Targeted polar metabolites in surface-seawater particles from an oligotrophic station off Hawai'i Island, HILIC negative mode

Station 6 was the most nutrient-poor site sampled off Hawai'i Island during the 2018 Kīlauea eruption. Particles from 5 m seawater were collected on 0.2 µm filters. Polar metabolites were measured by hydrophilic-interaction LC-MS in negative mode.

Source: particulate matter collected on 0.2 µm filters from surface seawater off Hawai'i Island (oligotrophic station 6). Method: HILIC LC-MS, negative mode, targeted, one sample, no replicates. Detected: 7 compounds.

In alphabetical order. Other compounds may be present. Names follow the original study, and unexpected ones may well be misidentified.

  2-Oxoglutaric acid
  Fumaric acid
  Guanine
  Isethionic acid
  Sucrose
  Taurine
  Trehalose

The compounds include the disaccharides sucrose and trehalose, the sulfonates taurine and isethionic acid, and the citric-acid-cycle intermediates 2-oxoglutarate and fumarate.